**Dmel\CG14275, GEO08095p1 in Drosophila melanogaster**

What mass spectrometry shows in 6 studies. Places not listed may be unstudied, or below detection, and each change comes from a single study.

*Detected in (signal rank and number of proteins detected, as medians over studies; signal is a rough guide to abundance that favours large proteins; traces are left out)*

male accessory gland | #840 of 1500 (1 study)
head | #1700 of 5300 (3 studies, 1700 to 1900)
prepupa | #2000 of 6900 (1 study)
female reproductive tract | #1100 of 1700 (1 study)

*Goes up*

POLγ exonuclease-deficient mtDNA mutator vs tamas wild-type control [fat body of third instar Drosophila melanogaster larvae]: 16x (n=4)
POLγ exonuclease-deficient mtDNA mutator vs tamas wild-type control [whole third instar Drosophila melanogaster larvae]: 1.7x (n=4)